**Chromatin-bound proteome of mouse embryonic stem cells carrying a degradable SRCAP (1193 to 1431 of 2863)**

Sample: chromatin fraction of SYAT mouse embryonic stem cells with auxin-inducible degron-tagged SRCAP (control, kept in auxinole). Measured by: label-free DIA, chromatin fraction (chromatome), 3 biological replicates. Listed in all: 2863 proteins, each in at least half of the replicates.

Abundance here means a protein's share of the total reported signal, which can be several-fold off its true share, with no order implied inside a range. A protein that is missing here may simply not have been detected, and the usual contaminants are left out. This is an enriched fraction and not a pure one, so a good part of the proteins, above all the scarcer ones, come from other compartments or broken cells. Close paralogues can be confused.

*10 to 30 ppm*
- Acyl-CoA dehydrogenase family member 11 (Acad11)	known location: peroxisome and mitochondrion
- Medium-chain specific acyl-CoA dehydrogenase, mitochondrial (Acadm)	known location: mitochondrion
- A-kinase anchor protein 12 (Akap12)	known location: cytoplasm and cytoskeleton
- A-kinase anchor protein 8-like (Akap8l)	known location: nucleus and pml body
- RNA helicase aquarius (Aqr)	known location: nucleus and nucleoplasm
- AT-rich interactive domain-containing protein 2 (Arid2)	known location: nucleus
- Abnormal spindle-like microcephaly-associated protein homolog (Aspm)	known location: cytoplasm and cytoskeleton
- Sarcoplasmic/endoplasmic reticulum calcium ATPase 2 (Atp2a2)	known location: endoplasmic reticulum and sarcoplasmic reticulum membrane
- ATP synthase F(1) complex subunit alpha, mitochondrial (Atp5f1a)	known location: mitochondrion and cell membrane
- Pre-mRNA-splicing factor SPF27 (Bcas2)	known location: nucleus and nucleolus
- Transcription factor TFIIIB component B'' homolog (Bdp1)	known location: nucleus
- BRD4-interacting chromatin-remodeling complex-associated protein (Bicra)	known location: nucleus
- Zinc finger protein basonuclin-2 (Bnc2)	known location: nucleus
- Breast cancer type 2 susceptibility protein homolog (Brca2)	known location: nucleus and cytoplasm
- Bromodomain-containing protein 7 (Brd7)	known location: nucleus and chromosome
- Bromodomain-containing protein 9 (Brd9)	known location: nucleus
- Bromodomain and PHD finger-containing protein 3 (Brpf3)	known location: nucleus
- Bromodomain and WD repeat-containing protein 1 (Brwd1)	known location: cytoplasm and nucleus
- Protein BUD31 homolog (Bud31)	known location: nucleus
- Complement component 1 Q subcomponent-binding protein, mitochondrial (C1qbp)	known location: mitochondrion and nucleus
- Coiled-coil domain-containing protein 9 (Ccdc9)
- Cyclin-A2 (Ccna2)	known location: nucleus and cytoplasm
- T-complex protein 1 subunit delta (Cct4)	known location: cytoplasm and melanosome
- T-complex protein 1 subunit epsilon (Cct5)	known location: cytoplasm and cytoskeleton
- T-complex protein 1 subunit eta (Cct7)	known location: cytoplasm
- Cell division cycle protein 20 homolog (Cdc20)	known location: cytoplasm and cytoskeleton
- CDK5 regulatory subunit-associated protein 2 (Cdk5rap2)	known location: cytoplasm and cytoskeleton
- Chromodomain Y-like protein 2 (Cdyl2)	known location: nucleus
- Centrosomal protein of 135 kDa (Cep135)	known location: cytoplasm and cytoskeleton
- Centrosomal protein of 152 kDa (Cep152)	known location: cytoplasm and cytoskeleton
- Centrosome-associated protein CEP250 (Cep250)	known location: cytoplasm and perinuclear region
- Centrosomal protein of 57 kDa (Cep57)	known location: nucleus and cytoplasm
- Chromodomain-helicase-DNA-binding protein 1-like (Chd1l)	known location: nucleus and chromosome
- Citron Rho-interacting kinase (Cit)	known location: cytoplasm
- CLK4-associating serine/arginine rich protein (Clasrp)	known location: nucleus and nucleoplasm
- CCR4-NOT transcription complex subunit 1 (Cnot1)	known location: cytoplasm and p-body
- Cleavage and polyadenylation specificity factor subunit 1 (Cpsf1)	known location: nucleus and nucleoplasm
- Crk-like protein (Crkl)
- Cold shock domain-containing protein E1 (Csde1)	known location: cytoplasm and stress granule
- Casein kinase I isoform delta (Csnk1d)	known location: cytoplasm and nucleus
- Casein kinase II subunit alpha' (Csnk2a2)	known location: nucleus and cytoplasm
- C-terminal-binding protein 2 (Ctbp2)	known location: nucleus and synapse
- Spliceosome-associated protein CWC27 homolog (Cwc27)	known location: nucleus
- Leydig cell tumor 10 kDa protein homolog (D8Ertd738e)
- Aspartate--tRNA ligase, cytoplasmic (Dars1)	known location: cytoplasm
- mRNA-decapping enzyme 1A (Dcp1a)	known location: cytoplasm and p-body
- Dynactin subunit 2 (Dctn2)	known location: cytoplasm and cytoskeleton
- Microprocessor complex subunit DGCR8 (Dgcr8)	known location: nucleus and nucleolus
- ATP-dependent RNA helicase DHX30 (Dhx30)	known location: cytoplasm and mitochondrion
- RNA helicase (Dhx35)
- DnaJ homolog subfamily A member 1 (Dnaja1)	known location: membrane and cytoplasm
- DnaJ homolog subfamily C member 21 (Dnajc21)	known location: cytoplasm and nucleus
- Histone-lysine N-methyltransferase, H3 lysine-79 specific (Dot1l)
- Desmoplakin (Dsp)	known location: cell junction and desmosome
- Dystonin (Dst)	known location: cytoplasm and cytoskeleton
- Elongation factor 1-beta (Eef1b)
- Eukaryotic translation initiation factor 3 subunit G (Eif3g)	known location: cytoplasm and nucleus
- Elongin-A (Eloa)	known location: nucleus
- Alpha-enolase (Eno1)	known location: cytoplasm and cell membrane
- Transcription and mRNA export factor ENY2 (Eny2)	known location: nucleus and nucleoplasm
- Elongin BC and Polycomb repressive complex 2-associated protein (Epop)	known location: nucleus and chromosome
- Exosome complex component RRP46 (Exosc5)	known location: nucleus and nucleolus
- Exosome complex component RRP45 (Exosc9)	known location: cytoplasm and nucleus
- Phenylalanine--tRNA ligase alpha subunit (Farsa)	known location: cytoplasm
- Phenylalanine--tRNA ligase beta subunit (Farsb)	known location: cytoplasm
- Four and a half LIM domains protein 1 (Fhl1)	known location: cytoplasm and nucleus
- Flt3-interacting zinc finger protein 1 (Fiz1)	known location: cytoplasm and nucleus
- Fragile X messenger ribonucleoprotein 1 (Fmr1)	known location: cytoplasm and cytoplasmic ribonucleoprotein granule
- Gem-associated protein 5 (Gemin5)	known location: nucleus and nucleoplasm
- mRNA export factor GLE1 (Gle1)	known location: nucleus and cytoplasm
- GON-4-like protein (Gon4l)	known location: nucleus
- Phospholipid hydroperoxide glutathione peroxidase GPX4 (Gpx4)	known location: mitochondrion and cytoplasm
- Grainyhead-like protein 2 homolog (Grhl2)	known location: nucleus and membrane
- General transcription factor IIF subunit 1 (Gtf2f1)	known location: nucleus
- General transcription factor IIF subunit 2 (Gtf2f2)	known location: nucleus
- General transcription factor IIH subunit 1 (Gtf2h1)	known location: nucleus
- General transcription factor 3C polypeptide 4 (Gtf3c4)	known location: nucleus
- Helicase-like transcription factor (Hltf)	known location: cytoplasm and nucleus
- Hyaluronan mediated motility receptor (Hmmr)	known location: cell surface and cytoplasm
- Heterogeneous nuclear ribonucleoprotein H3 (Hnrnph3)
- Peroxisomal multifunctional enzyme type 2 (Hsd17b4)	known location: peroxisome
- Endoplasmin (Hsp90b1)	known location: endoplasmic reticulum and sarcoplasmic reticulum lumen
- 60 kDa heat shock protein, mitochondrial (Hspd1)	known location: mitochondrion
- 17S U2 SnRNP complex component HTATSF1 (Htatsf1)	known location: nucleus and chromosome
- Cation-independent mannose-6-phosphate receptor (Igf2r)	known location: Golgi and endosome membrane
- INO80 complex subunit B (Ino80b)	known location: nucleus and nucleolus
- INO80 complex subunit C (Ino80c)	known location: nucleus
- Integrator complex subunit 4 (Ints4)	known location: nucleus and cytoplasm
- Importin-7 (Ipo7)	known location: cytoplasm and nucleus
- Ras GTPase-activating-like protein IQGAP1 (Iqgap1)	known location: cell membrane and nucleus
- Interferon regulatory factor 3 (Irf3)	known location: cytoplasm and nucleus
- Pre-mRNA-splicing factor ISY1 homolog (Isy1)	known location: nucleus
- Protein IWS1 homolog (Iws1)	known location: nucleus
- KAT8 regulatory NSL complex subunit 3 (Kansl3)	known location: nucleus and mitochondrion
- Histone acetyltransferase KAT8 (Kat8)	known location: nucleus and chromosome
- Lysine-specific histone demethylase 1A (Kdm1a)	known location: nucleus and chromosome
- Kinesin-like protein KIF11 (Kif11)	known location: cytoplasm and cytoskeleton
- Kinesin-1 heavy chain (Kif5b)	known location: cytoplasm and cytoskeleton
- Kinesin-like protein (Kifc5b)
- DNA/RNA-binding protein KIN17 (Kin)	known location: nucleus and cytoplasm
- Lethal(3)malignant brain tumor-like protein 2 (L3mbtl2)	known location: nucleus
- Ligand-dependent nuclear receptor-interacting factor 1 (Lrif1)	known location: chromosome and nucleus
- Large subunit GTPase 1 homolog (Lsg1)	known location: cytoplasm and endoplasmic reticulum
- Protein LTV1 homolog (Ltv1)
- Leucine zipper protein 1 (Luzp1)	known location: cytoplasm and cytoskeleton
- Ensconsin (Map7)	known location: cytoplasm and perinuclear region
- Methyl-CpG-binding domain protein 3 (Mbd3)	known location: nucleus and chromosome
- MBT domain-containing protein 1 (Mbtd1)	known location: nucleus and chromosome
- Microspherule protein 1 (Mcrs1)	known location: nucleus and nucleolus
- Nuclear protein MDM1 (Mdm1)	known location: nucleus and cytoplasm
- Mediator of RNA polymerase II transcription subunit 14 (Med14)	known location: nucleus
- Mediator of RNA polymerase II transcription subunit 19 (Med19)	known location: nucleus
- Protein AF-10 (Mllt10)	known location: nucleus
- Multiple myeloma tumor-associated protein 2 homolog (Mmtag2)
- Double-strand break repair protein MRE11 (Mre11)	known location: nucleus and chromosome
- Small ribosomal subunit protein uS15m (Mrps15)	known location: mitochondrion
- E3 ubiquitin-protein ligase MSL2 (Msl2)	known location: nucleus and chromosome
- NEDD4-binding protein 2-like 2 (N4bp2l2)
- Nuclear autoantigenic sperm protein (Nasp)	known location: cytoplasm and nucleus
- Neuron navigator 1 (Nav1)	known location: cytoplasm and cytoskeleton
- Condensin complex subunit 2 (Ncaph)	known location: nucleus and cytoplasm
- Nuclear cap-binding protein subunit 1 (Ncbp1)	known location: nucleus and cytoplasm
- Nuclear cap-binding protein subunit 2 (Ncbp2)	known location: nucleus and cytoplasm
- Nuclear receptor corepressor 2 (Ncor2)	known location: nucleus
- Kinetochore protein NDC80 homolog (Ndc80)	known location: nucleus and chromosome
- Negative elongation factor A (Nelfa)	known location: nucleus
- Neurite extension and migration factor (Nexmif)	known location: nucleus and cytoplasm
- NFATC2-interacting protein (Nfatc2ip)	known location: nucleus and cytoplasm
- 60S ribosome subunit biogenesis protein NIP7 homolog (Nip7)	known location: nucleus and nucleolus
- Polynucleotide 5'-hydroxyl-kinase NOL9 (Nol9)	known location: nucleus and nucleolus
- Nuclear receptor subfamily 0 group B member 1 (Nr0b1)	known location: nucleus and cytoplasm
- Nuclear speckle splicing regulatory protein 1 (Nsrp1)	known location: nucleus
- Nuclear pore complex protein Nup155 (Nup155)	known location: nucleus and nuclear pore complex
- Nucleoporin p58/p45 (Nup58)	known location: nucleus and nuclear pore complex
- Origin recognition complex subunit 3 (Orc3)	known location: nucleus and chromosome
- Origin recognition complex subunit 5 (Orc5)	known location: nucleus and chromosome
- OTU domain-containing protein 4 (Otud4)	known location: cytoplasm and nucleus
- Polyadenylate-binding protein 2 (Pabpn1)	known location: cytoplasm and nucleus
- Bifunctional phosphoribosylaminoimidazole carboxylase/phosphoribosylaminoimidazole succinocarboxamide synthetase (Paics)
- Partner and localizer of BRCA2 (Palb2)	known location: nucleus
- PRKC apoptosis WT1 regulator protein (Pawr)	known location: cytoplasm and nucleus
- 28 kDa heat- and acid-stable phosphoprotein (Pdap1)
- Protein disulfide-isomerase A3 (Pdia3)	known location: endoplasmic reticulum and melanosome
- PHD finger protein 10 (Phf10)	known location: nucleus
- Phospholipase A-2-activating protein (Plaa)	known location: nucleus and cytoplasm
- DNA polymerase delta subunit 3 (Pold3)	known location: cytoplasm and nucleus
- DNA-directed RNA polymerases I, II, and III subunit RPABC2 (Polr2f)	known location: nucleus and nucleolus
- DNA-directed RNA polymerase III subunit RPC5 (Polr3e)	known location: nucleus
- Peptidyl-prolyl cis-trans isomerase B (Ppib)	known location: endoplasmic reticulum and melanosome
- Peptidyl-prolyl cis-trans isomerase D (Ppid)	known location: cytoplasm and nucleus
- Peptidyl-prolyl cis-trans isomerase-like 1 (Ppil1)	known location: nucleus
- Protein phosphatase 1 regulatory subunit 12A (Ppp1r12a)	known location: cytoplasm and cytoskeleton
- Peroxisome proliferator-activated receptor gamma coactivator-related protein 1 (Pprc1)	known location: nucleus
- Peptidylprolyl isomerase domain and WD repeat-containing protein 1 (Ppwd1)	known location: nucleus
- Peroxiredoxin-6 (Prdx6)	known location: cytoplasm and lysosome
- Protein kinase C delta type (Prkcd)	known location: cytoplasm and perinuclear region
- Protein PRRC2A (Prrc2a)	known location: cytoplasm and nucleus
- Small ribosomal subunit protein mS39 (Ptcd3)	known location: mitochondrion
- Tyrosine-protein phosphatase non-receptor type 14 (Ptpn14)	known location: cytoplasm and cytoskeleton
- UPF0461 protein C5orf24 homolog (Q80X32)
- Small ribosomal subunit protein RACK1 (Rack1)	known location: cell membrane and cytoplasm
- mRNA export factor (Rae1)	known location: cytoplasm and nucleus
- DNA endonuclease RBBP8 (Rbbp8)	known location: nucleus and chromosome
- Putative RNA-binding protein 15B (Rbm15b)	known location: nucleus and nucleoplasm
- RNA-binding protein 38 (Rbm38)	known location: cytoplasm and cytosol
- RNA-binding protein 8A (Rbm8a)	known location: nucleus and cytoplasm
- RNA exonuclease 1 homolog (Rexo1)	known location: nucleus
- Replication factor C subunit 3 (Rfc3)	known location: nucleus
- Serine/threonine-protein kinase RIO1 (Riok1)	known location: cytoplasm and cytosol
- Ribosomal protein eL22-like 1 (Rpl22l1)
- Large ribosomal subunit protein uL10 (Rplp0)	known location: nucleus and cytoplasm
- Dolichyl-diphosphooligosaccharide--protein glycosyltransferase subunit 1 (Rpn1)	known location: endoplasmic reticulum
- Small ribosomal subunit protein uS2 (Rpsa)	known location: cell membrane and cytoplasm
- Arginine/serine-rich protein 1 (Rsrp1)	known location: nucleus
- RNA-splicing ligase RtcB homolog (Rtcb)	known location: nucleus and cytoplasm
- S100P-binding protein (S100pbp)	known location: nucleus
- Vesicle-trafficking protein SEC22b (Sec22b)	known location: endoplasmic reticulum and Golgi
- Protein SET (Set)	known location: cytoplasm and cytosol
- Histone-lysine N-methyltransferase SETD1A (Setd1a)	known location: nucleus and chromosome
- Histone-lysine N-methyltransferase SETDB1 (Setdb1)	known location: nucleus and chromosome
- Sphingosine-1-phosphate lyase 1 (Sgpl1)	known location: endoplasmic reticulum
- SHC-transforming protein 1 (Shc1)	known location: cytoplasm and cell junction
- Serine hydroxymethyltransferase, mitochondrial (Shmt2)	known location: mitochondrion and cytoplasm
- SIN3-HDAC complex-associated factor (Sinhcaf)	known location: nucleus
- Mitoferrin-2 (Slc25a28)	known location: mitochondrion
- Solute carrier family 25 member 3 (Slc25a3)	known location: mitochondrion
- Protein SLX4IP (Slx4ip)
- Mothers against decapentaplegic homolog 2 (Smad2)	known location: cytoplasm and nucleus
- Survival motor neuron protein (Smn1)	known location: nucleus and gem
- Smad nuclear-interacting protein 1 (Snip1)	known location: nucleus
- Small nuclear ribonucleoprotein Sm D3 (Snrpd3)	known location: cytoplasm and cytosol
- Spermatogenesis-associated serine-rich protein 2 (Spats2)	known location: cytoplasm
- Protein Spindly (Spdl1)	known location: cytoplasm and cytoskeleton
- Spindle and centriole-associated protein 1 (Spice1)	known location: cytoplasm and cytoskeleton
- Spindlin-1 (Spin1)	known location: nucleus and cytoplasm
- Spectrin beta chain, non-erythrocytic 1 (Sptbn1)	known location: cytoplasm and cytoskeleton
- Signal recognition particle receptor subunit beta (Srprb)	known location: endoplasmic reticulum
- Double-stranded RNA-binding protein Staufen homolog 1 (Stau1)	known location: cytoplasm and rough endoplasmic reticulum
- SUN domain-containing protein 1 (Sun1)	known location: nucleus and cytoplasmic vesicle
- Transcription initiation factor TFIID subunit 1 (Taf1)	known location: nucleus
- TATA-box-binding protein-associated factor 4 (Taf4)
- Transcription initiation factor TFIID subunit 9 (Taf9)	known location: nucleus
- TBC1 domain family member 31 (Tbc1d31)	known location: cytoplasm and cytoskeleton
- Tudor domain-containing protein 3 (Tdrd3)	known location: cytoplasm and nucleus
- Transcriptional enhancer factor TEF-1 (Tead1)	known location: nucleus
- THO complex subunit 3 (Thoc3)	known location: nucleus
- Mitochondrial import inner membrane translocase subunit TIM50 (Timm50)	known location: mitochondrion
- TERF1-interacting nuclear factor 2 (Tinf2)	known location: nucleus and chromosome
- DNA topoisomerase 2-binding protein 1 (Topbp1)	known location: nucleus and chromosome
- Apoptosis-stimulating of p53 protein 2 (Tp53bp2)	known location: cytoplasm and perinuclear region
- E3 ubiquitin-protein ligase TRIM33 (Trim33)	known location: nucleus
- Dual specificity protein kinase TTK (Ttk)
- Elongation factor Tu, mitochondrial (Tufm)	known location: mitochondrion
- Ubinuclein-1 (Ubn1)	known location: nucleus and nucleoplasm
- Ubiquilin-4 (Ubqln4)	known location: nucleus and cytoplasm
- Regulator of nonsense transcripts 1 (Upf1)	known location: cytoplasm and p-body
- Ubiquitin carboxyl-terminal hydrolase 42 (Usp42)
- Vesicle-associated membrane protein-associated protein B (Vapb)	known location: endoplasmic reticulum
- WD repeat-containing protein 70 (Wdr70)
- WD repeat-containing protein 75 (Wdr75)	known location: nucleus and nucleolus
- WD repeat-containing protein 76 (Wdr76)
- WD repeat-containing protein 82 (Wdr82)	known location: nucleus and chromosome
- ATPase WRNIP1 (Wrnip1)	known location: nucleus and cytoplasm
- DNA repair protein complementing XP-C cells homolog (Xpc)	known location: nucleus and chromosome
- YTH domain-containing family protein 3 (Ythdf3)	known location: cytoplasm and cytosol
- Zinc finger and BTB domain-containing 21 (Zbtb21)
- Zinc finger CCCH domain-containing protein 3 (Zc3h3)	known location: nucleus
- Zinc finger protein 384 (Zfp384)
- Zinc finger protein 62 (Zfp62)	known location: nucleus
- Zinc finger protein 715 (Zfp715)
- Zinc finger protein 980 (Zfp980)
- Zinc finger protein 148 (Znf148)	known location: nucleus
- Zinc finger protein 445 (Znf445)	known location: nucleus
- Zinc finger protein 592 (Znf592)	known location: nucleus
- E3 ubiquitin-protein ligase ZNF598 (Znf598)	known location: cytoplasm and cytosol
- Cytoplasmic 60S subunit biogenesis factor ZNF622 (Znf622)	known location: cytoplasm and nucleus
- Zinc finger protein 654 (Znf654)	known location: nucleus
- Zinc finger protein 710 (Znf710)	known location: nucleus
- ZZ-type zinc finger-containing protein 3 (Zzz3)	known location: nucleus